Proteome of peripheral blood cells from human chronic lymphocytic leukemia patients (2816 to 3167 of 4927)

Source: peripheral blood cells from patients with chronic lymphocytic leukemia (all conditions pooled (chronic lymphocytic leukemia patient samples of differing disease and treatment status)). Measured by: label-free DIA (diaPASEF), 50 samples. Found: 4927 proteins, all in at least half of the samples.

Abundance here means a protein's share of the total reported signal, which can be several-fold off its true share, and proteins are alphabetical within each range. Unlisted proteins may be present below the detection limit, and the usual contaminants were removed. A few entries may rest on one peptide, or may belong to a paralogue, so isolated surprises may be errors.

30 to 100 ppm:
AARS2, Alanine--tRNA ligase, mitochondrial
ABCF3, ATP-binding cassette sub-family F member 3
ADA, Adenosine deaminase
AGTRAP, Type-1 angiotensin II receptor-associated protein
AHCTF1, Protein ELYS
AIDA, Axin interactor, dorsalization-associated protein
AP2A2, AP-2 complex subunit alpha-2
AP3D1, AP-3 complex subunit delta-1
APOBEC3F, DNA dC->dU-editing enzyme APOBEC-3F
ARAF, Serine/threonine-protein kinase A-Raf
ARFGAP1, ADP-ribosylation factor GTPase-activating protein 1
ARHGAP15, Rho GTPase-activating protein 15
ARHGAP44, Rho GTPase-activating protein 44
ARHGEF7, Rho guanine nucleotide exchange factor 7
ARL2BP, ADP-ribosylation factor-like protein 2-binding protein
ASL, Argininosuccinate lyase
ASMTL, Probable bifunctional dTTP/UTP pyrophosphatase/methyltransferase protein
ATAD1, Outer mitochondrial transmembrane helix translocase
ATE1, Arginyl-tRNA--protein transferase 1
ATG7, Ubiquitin-like modifier-activating enzyme ATG7
ATP5IF1, ATPase inhibitor, mitochondrial
ATPAF2, ATP synthase mitochondrial F1 complex assembly factor 2
ATRX, Transcriptional regulator ATRX
AURKAIP1, Small ribosomal subunit protein mS38
BAG1, BAG family molecular chaperone regulator 1
BAG2, BAG family molecular chaperone regulator 2
BCCIP, BRCA2 and CDKN1A-interacting protein
BCS1L, Mitochondrial chaperone BCS1
BID, BH3-interacting domain death agonist
BIN3, Bridging integrator 3
BLK, Tyrosine-protein kinase Blk
BLMH, Bleomycin hydrolase
BLNK, B-cell linker protein
BLOC1S2, Biogenesis of lysosome-related organelles complex 1 subunit 2
BLOC1S4, Biogenesis of lysosome-related organelles complex 1 subunit 4
BLOC1S5, Biogenesis of lysosome-related organelles complex 1 subunit 5
BOD1L1, Biorientation of chromosomes in cell division protein 1-like 1
BRD3, Bromodomain-containing protein 3
BTLA, B- and T-lymphocyte attenuator
BYSL, Bystin
CAB39, Calcium-binding protein 39
CAPN7, Calpain-7
CBX7, Chromobox protein homolog 7
CC2D2A, Coiled-coil and C2 domain-containing protein 2A
CCDC47, PAT complex subunit CCDC47
CCDC51, Mitochondrial potassium channel
CCDC86, Coiled-coil domain-containing protein 86
CCDC93, Coiled-coil domain-containing protein 93
CCZ1B/CCZ1, Vacuolar fusion protein CCZ1 homolog B
CD22, B-cell receptor CD22
CD72, B-cell differentiation antigen CD72
CD81, CD81 antigen
CDC42SE2, CDC42 small effector protein 2
CDK9, Cyclin-dependent kinase 9
CENPB, Major centromere autoantigen B
CEP43, Centrosomal protein 43
CHCHD7, Coiled-coil-helix-coiled-coil-helix domain-containing protein 7
CHD2, Chromodomain-helicase-DNA-binding protein 2
CHDH, Choline dehydrogenase, mitochondrial
CHID1, Chitinase domain-containing protein 1
CIAO1, Probable cytosolic iron-sulfur protein assembly protein CIAO1
CIAO2A, Cytosolic iron-sulfur assembly component 2A
CKAP5, Cytoskeleton-associated protein 5
CLPB, Mitochondrial disaggregase
CMC1, COX assembly mitochondrial protein homolog
CMSS1, Protein CMSS1
CNOT6L, CCR4-NOT transcription complex subunit 6-like
CNOT7, CCR4-NOT transcription complex subunit 7
COG2, Conserved oligomeric Golgi complex subunit 2
COLGALT1, Procollagen galactosyltransferase 1
COMMD4, COMM domain-containing protein 4
COMMD6, COMM domain-containing protein 6
COMMD8, COMM domain-containing protein 8
COQ6, Ubiquinone biosynthesis monooxygenase COQ6, mitochondrial
COQ7, NADPH-dependent 3-demethoxyubiquinone 3-hydroxylase, mitochondrial
CPT2, Carnitine O-palmitoyltransferase 2, mitochondrial
CREBBP, CREB-binding protein
CRIPT, Cysteine-rich PDZ-binding protein
CRTC2, CREB-regulated transcription coactivator 2
CSNK2A2, Casein kinase II subunit alpha'
CSTF1, Cleavage stimulation factor subunit 1
CTTN, Src substrate cortactin
CWC15, Spliceosome-associated protein CWC15 homolog
CXorf38, Uncharacterized protein CXorf38
CYB5A, Cytochrome b5
CYBB, NADPH oxidase 2
CYLD, Ubiquitin carboxyl-terminal hydrolase CYLD
CYTH4, Cytohesin-4
DCAF13, DDB1- and CUL4-associated factor 13
DCAF7, DDB1- and CUL4-associated factor 7
DCTN3, Dynactin subunit 3
DCUN1D5, DCN1-like protein 5
DDX50, ATP-dependent RNA helicase DDX50
DENND4A, C-myc promoter-binding protein
DHRS1, Dehydrogenase/reductase SDR family member 1
DHX16, Pre-mRNA-splicing factor ATP-dependent RNA helicase DHX16
DIMT1, Dimethyladenosine transferase
DOK1, Docking protein 1
DSN1, Kinetochore-associated protein DSN1 homolog
DUSP22, Dual specificity protein phosphatase 22
DYNLT3, Dynein light chain Tctex-type 3
ECPAS, Proteasome adapter and scaffold protein ECM29
EIF2AK2, Interferon-induced, double-stranded RNA-activated protein kinase
ELMO2, Engulfment and cell motility protein 2
ELP3, Elongator complex protein 3
EP400, E1A-binding protein p400
EXOG, Nuclease EXOG, mitochondrial
F11R, Junctional adhesion molecule A
FAF1, FAS-associated factor 1
FAM114A2, Protein FAM114A2
FAM162A, Protein FAM162A
FAM76B, Protein FAM76B
FASN, Fatty acid synthase
FGFR1OP2, FGFR1 oncogene partner 2
FHL1, Four and a half LIM domains protein 1
FKBP15, FK506-binding protein 15
FLAD1, FAD synthase
FN3KRP, Ketosamine-3-kinase
FYTTD1, UAP56-interacting factor
G3BP2, Ras GTPase-activating protein-binding protein 2
GAA, Lysosomal alpha-glucosidase
GAK, Cyclin-G-associated kinase
GALT, Galactose-1-phosphate uridylyltransferase
GBP1, Guanylate-binding protein 1
GEMIN5, Gem-associated protein 5
GFPT1, Glutamine--fructose-6-phosphate aminotransferase [isomerizing] 1
GGACT, Gamma-glutamylaminecyclotransferase
GNAO1, Guanine nucleotide-binding protein G(o) subunit alpha
GNG5, Guanine nucleotide-binding protein G(I)/G(S)/G(O) subunit gamma-5
GON7, EKC/KEOPS complex subunit GON7
GPD1L, Glycerol-3-phosphate dehydrogenase 1-like protein
GPN1, GPN-loop GTPase 1
GSKIP, GSK3B-interacting protein
GSTM1, Glutathione S-transferase Mu 1
GSTM2, Glutathione S-transferase Mu 2
GTF3C5, General transcription factor 3C polypeptide 5
GUK1, Guanylate kinase
H6PD, GDH/6PGL endoplasmic bifunctional protein
HAGH, Hydroxyacylglutathione hydrolase, mitochondrial
HDAC2, Histone deacetylase 2
HDAC3, Histone deacetylase 3
HDHD3, Haloacid dehalogenase-like hydrolase domain-containing protein 3
HEATR5B, HEAT repeat-containing protein 5B
HEBP1, Heme-binding protein 1
HECTD3, E3 ubiquitin-protein ligase HECTD3
HIF1AN, Hypoxia-inducible factor 1-alpha inhibitor
HIKESHI, Protein Hikeshi
HMGN1, Non-histone chromosomal protein HMG-14
HSDL1, Inactive hydroxysteroid dehydrogenase-like protein 1
HSPA14, Heat shock 70 kDa protein 14
IKBKB, Inhibitor of nuclear factor kappa-B kinase subunit beta
INTS13, Integrator complex subunit 13
ISG15, Ubiquitin-like protein ISG15
ITCH, E3 ubiquitin-protein ligase Itchy homolog
ITGAE, Integrin alpha-E
JAK1, Tyrosine-protein kinase JAK1
KAT7, Histone acetyltransferase KAT7
KDM5A, Lysine-specific demethylase 5A
KYAT1, Kynurenine--oxoglutarate transaminase 1
LCMT1, Leucine carboxyl methyltransferase 1
LDAH, Lipid droplet-associated hydrolase
LEF1, Lymphoid enhancer-binding factor 1
LETMD1, LETM1 domain-containing protein 1
LMF2, Lipase maturation factor 2
LRCH1, Leucine-rich repeat and calponin homology domain-containing protein 1
LRRFIP2, Leucine-rich repeat flightless-interacting protein 2
LSG1, Large subunit GTPase 1 homolog
LXN, Latexin
LY75, Lymphocyte antigen 75
LYAR, Cell growth-regulating nucleolar protein
LYSMD2, LysM and putative peptidoglycan-binding domain-containing protein 2
MAPK14, Mitogen-activated protein kinase 14
MAPKAPK2, MAP kinase-activated protein kinase 2
MCUR1, Mitochondrial calcium uniporter regulator 1
MEF2D, Myocyte-specific enhancer factor 2D
METTL1, tRNA (guanine-N(7)-)-methyltransferase
MIA3, Transport and Golgi organization protein 1 homolog
MIDEAS, Mitotic deacetylase-associated SANT domain protein
MIOS, GATOR2 complex protein MIOS
MLYCD, Malonyl-CoA decarboxylase, mitochondrial
MOB2, MOB kinase activator 2
MRPL1, Large ribosomal subunit protein uL1m
MRPL16, Large ribosomal subunit protein uL16m
MRPL21, Large ribosomal subunit protein bL21m
MRPL4, Large ribosomal subunit protein uL4m
MRPL44, Large ribosomal subunit protein mL44
MRPL49, Large ribosomal subunit protein mL49
MRPS15, Small ribosomal subunit protein uS15m
MRPS27, Small ribosomal subunit protein mS27
MSH6, DNA mismatch repair protein Msh6
MT-ND3, NADH-ubiquinone oxidoreductase chain 3
MTIF2, Translation initiation factor IF-2, mitochondrial
MYCBP2, E3 ubiquitin-protein ligase MYCBP2
MYEF2, Myelin expression factor 2
MZT1, Mitotic-spindle organizing protein 1
NAA25, N-alpha-acetyltransferase 25, NatB auxiliary subunit
NAB1/NAB2, NGFI-A-binding protein 1
NACC1, Nucleus accumbens-associated protein 1
NAXD, ATP-dependent (S)-NAD(P)H-hydrate dehydratase
NCK2, Cytoplasmic protein NCK2
NDRG3, Protein NDRG3
NDUFA6, NADH dehydrogenase [ubiquinone] 1 alpha subcomplex subunit 6
NFKBIB, NF-kappa-B inhibitor beta
NFU1, NFU1 iron-sulfur cluster scaffold homolog, mitochondrial
NHLRC2, NHL repeat-containing protein 2
NIP7, 60S ribosome subunit biogenesis protein NIP7 homolog
NOC3L, Nucleolar complex protein 3 homolog
NRAS, GTPase NRas
NUP43, Nucleoporin Nup43
OAS1, 2'-5'-oligoadenylate synthase 1
OSBPL10, Oxysterol-binding protein-related protein 10
PARN, Poly(A)-specific ribonuclease PARN
PARP10, Protein mono-ADP-ribosyltransferase PARP10
PCBD1, Pterin-4-alpha-carbinolamine dehydratase
PCID2, PCI domain-containing protein 2
PCYT2, Ethanolamine-phosphate cytidylyltransferase
PDCD11, Protein RRP5 homolog
PF4V1, Platelet factor 4 variant
PGM2L1, Glucose 1,6-bisphosphate synthase
PHF3, PHD finger protein 3
PIK3C3, Phosphatidylinositol 3-kinase catalytic subunit type 3
PIP4P1, Type 1 phosphatidylinositol 4,5-bisphosphate 4-phosphatase
PLCL2, Inactive phospholipase C-like protein 2
PLD3, 5'-3' exonuclease PLD3
PMF1, Polyamine-modulated factor 1
PNISR, Arginine/serine-rich protein PNISR
PNPO, Pyridoxine-5'-phosphate oxidase
POFUT1, GDP-fucose protein O-fucosyltransferase 1
POLR2H, DNA-directed RNA polymerases I, II, and III subunit RPABC3
POLR3F, DNA-directed RNA polymerase III subunit RPC6
PPM1F, Protein phosphatase 1F
PPM1K, Protein phosphatase Mn(2+)-dependent 1K
PPME1, Protein phosphatase methylesterase 1
PPP2R2D, Serine/threonine-protein phosphatase 2A 55 kDa regulatory subunit B delta isoform
PPT1, Palmitoyl-protein thioesterase 1
PRAG1, Inactive tyrosine-protein kinase PRAG1
PSD4, PH and SEC7 domain-containing protein 4
PSME3IP1, PSME3-interacting protein
PTK2, Focal adhesion kinase 1
PTP4A2, Protein tyrosine phosphatase type IVA 2
PTPN23, Tyrosine-protein phosphatase non-receptor type 23
PURB, Transcriptional regulator protein Pur-beta
QDPR, Dihydropteridine reductase
QRICH1, Transcriptional regulator QRICH1
RAB9A, Ras-related protein Rab-9A
RABEP1, Rab GTPase-binding effector protein 1
RABGAP1L, Rab GTPase-activating protein 1-like
RAPGEF1, Rap guanine nucleotide exchange factor 1
RBBP6, E3 ubiquitin-protein ligase RBBP6
RBM19, Probable RNA-binding protein 19
RBM26, RNA-binding protein 26
RBM27, RNA-binding protein 27
RBM6, RNA-binding protein 6
RBMX2, RNA-binding motif protein, X-linked 2
RCOR3, REST corepressor 3
REXO2, Oligoribonuclease, mitochondrial
RFX1, MHC class II regulatory factor RFX1
RIDA, 2-iminobutanoate/2-iminopropanoate deaminase
RILPL2, RILP-like protein 2
RIN3, Ras and Rab interactor 3
RNF113A, E3 ubiquitin-protein ligase RNF113A
RNF114, E3 ubiquitin-protein ligase RNF114
RNF2, E3 ubiquitin-protein ligase RING2
RNF7, RING-box protein 2
RPAP3, RNA polymerase II-associated protein 3
RPS26, Small ribosomal subunit protein eS26
RRP7A, Ribosomal RNA-processing protein 7 homolog A
RRS1, Ribosome biogenesis regulatory protein homolog
RTN3, Reticulon-3
RUNX1, Runt-related transcription factor 1
SBF1, Myotubularin-related protein 5
SCAF1, Splicing factor, arginine/serine-rich 19
SCAF8, SR-related and CTD-associated factor 8
SCLY, Selenocysteine lyase
SCYL1, N-terminal kinase-like protein
SCYL2, SCY1-like protein 2
SDR39U1, Epimerase family protein SDR39U1
SEC24B, Protein transport protein Sec24B
SELENOW, Selenoprotein W
SETD1A, Histone-lysine N-methyltransferase SETD1A
SFXN2, Sideroflexin-2
SHOC2, Leucine-rich repeat protein SHOC-2
SIRT3, NAD-dependent protein deacetylase sirtuin-3, mitochondrial
SKIC2, Superkiller complex protein 2
SLC25A13, Electrogenic aspartate/glutamate antiporter SLC25A13, mitochondrial
SLC25A36, Solute carrier family 25 member 36
SLC30A7, Zinc transporter 7
SMAD4, Mothers against decapentaplegic homolog 4
SP2, Transcription factor Sp2
SP4, Transcription factor Sp4
SPOUT1, 28S rRNA (uridine-N(3))-methyltransferase
SRP19, Signal recognition particle 19 kDa protein
SRPK2, SRSF protein kinase 2
ST14, Suppressor of tumorigenicity 14 protein
STAG2, Cohesin subunit SA-2
STAM2, Signal transducing adapter molecule 2
STARD7, StAR-related lipid transfer protein 7, mitochondrial
STAT5B, Signal transducer and activator of transcription 5B
STK38, Serine/threonine-protein kinase 38
STRIP1, Striatin-interacting protein 1
STRN3, Striatin-3
STRN4, Striatin-4
STX6, Syntaxin-6
STX8, Syntaxin-8
SUGP1, SURP and G-patch domain-containing protein 1
SUN1, SUN domain-containing protein 1
SYNRG, Synergin gamma
SYVN1, E3 ubiquitin-protein ligase synoviolin
TACC1, Transforming acidic coiled-coil-containing protein 1
TAF10, Transcription initiation factor TFIID subunit 10
TATDN1, Deoxyribonuclease TATDN1
TBC1D10B, TBC1 domain family member 10B
TBC1D9B, TBC1 domain family member 9B
TEX264, Testis-expressed protein 264
THNSL1, Threonine synthase-like 1
TMCO1, Calcium load-activated calcium channel
TMEM179B, Transmembrane protein 179B
TPK1, Thiamine pyrophosphokinase 1
TPRKB, EKC/KEOPS complex subunit TPRKB
TRAM1, Translocating chain-associated membrane protein 1
TRAPPC2L, Trafficking protein particle complex subunit 2-like protein
TRAPPC4, Trafficking protein particle complex subunit 4
TRAPPC9, Trafficking protein particle complex subunit 9
TREX1, Three-prime repair exonuclease 1
TRMT1L, tRNA (guanine(27)-N(2))-dimethyltransferase
TST, Thiosulfate sulfurtransferase
TXK, Tyrosine-protein kinase TXK
TXNDC12, Thioredoxin domain-containing protein 12
UBE2R2, Ubiquitin-conjugating enzyme E2 R2
UBR7, Putative E3 ubiquitin-protein ligase UBR7
UHRF2, E3 ubiquitin-protein ligase UHRF2
UNC93B1, Protein unc-93 homolog B1
UNG, Uracil-DNA glycosylase
USP24, Ubiquitin carboxyl-terminal hydrolase 24
UTP14A, U3 small nucleolar RNA-associated protein 14 homolog A
VAC14, Protein VAC14 homolog
VAMP3, Vesicle-associated membrane protein 3
VPS35L, VPS35 endosomal protein-sorting factor-like
VWA8, von Willebrand factor A domain-containing protein 8
WASHC2A, WASH complex subunit 2A
WDR37, WD repeat-containing protein 37
WRNIP1, ATPase WRNIP1
XPO5, Exportin-5
XPOT, Exportin-T
YEATS4, YEATS domain-containing protein 4
YIPF5, Protein YIPF5
YTHDF3, YTH domain-containing family protein 3
ZC3H15, Zinc finger CCCH domain-containing protein 15
ZC3H18, Zinc finger CCCH domain-containing protein 18
ZC3H7A, Zinc finger CCCH domain-containing protein 7A
ZNRF2, E3 ubiquitin-protein ligase ZNRF2
ZW10, Centromere/kinetochore protein zw10 homolog